**PDE5A – cGMP-specific 3',5'-cyclic phosphodiesterase, Bos taurus**

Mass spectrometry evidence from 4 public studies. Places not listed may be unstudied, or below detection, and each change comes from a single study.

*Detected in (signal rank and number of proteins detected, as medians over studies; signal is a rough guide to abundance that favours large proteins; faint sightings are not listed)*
  cumulus cells [#1400 of 2100 (1 study)]
  myoblasts [#2900 of 4800 (1 study)]
  granulosa cells [#2900 of 4100 (1 study)]

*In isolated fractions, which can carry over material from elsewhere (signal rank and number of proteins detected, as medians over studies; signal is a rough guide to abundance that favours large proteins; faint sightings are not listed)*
  fetal bovine serum, small extracellular vesicles [#91 of 800 (1 study)]